Gallus gallus SNRPD3 – Small nuclear ribonucleoprotein Sm D3

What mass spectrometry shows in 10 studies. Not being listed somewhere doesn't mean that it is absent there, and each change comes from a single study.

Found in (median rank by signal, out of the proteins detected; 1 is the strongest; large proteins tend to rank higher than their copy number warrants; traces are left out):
- chondrogenic micromass culture; no. 140 of 5900 (1 study)
- brain; no. 170 of 6300 (1 study)
- midbrain; no. 420 of 5800 (1 study)
- DT40 cells; no. 660 of 5100 (2 studies, 370 to 960)
- liver; no. 690 of 3300 (2 studies, 610 to 770)
- bursa of Fabricius (Gallus gallus with Reticuloendotheliosis virus); no. 1100 of 5600 (1 study)
- breast muscle; no. 890 of 1300 (1 study)

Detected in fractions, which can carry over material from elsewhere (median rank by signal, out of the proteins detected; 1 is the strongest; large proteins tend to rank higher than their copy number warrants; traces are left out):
- DT40 cells, chromatin; no. 240 of 4200 (1 study)

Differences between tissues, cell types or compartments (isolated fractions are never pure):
- Gallus gallus embryo cells | migrasomes (collagen) vs cell body | 2.5x lower (n=3)
- Gallus gallus embryo cells | migrasomes (trypsin) vs cell body | 2.3x lower (n=2)